**Felis catus RPL4 Large ribosomal subunit protein uL4**

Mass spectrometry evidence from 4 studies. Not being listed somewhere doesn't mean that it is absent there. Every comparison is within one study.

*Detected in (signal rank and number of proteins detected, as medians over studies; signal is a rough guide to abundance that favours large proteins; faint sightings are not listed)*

- oocytes  #400 of 3200 (1 study)
- renal medulla  #580 of 2400 (1 study)
- renal cortex  #700 of 2600 (1 study)
- blood serum  #620 of 1600 (1 study)
- connective tissue  #740 of 1800 (1 study)
- skeletal muscle  #1000 of 2100 (1 study)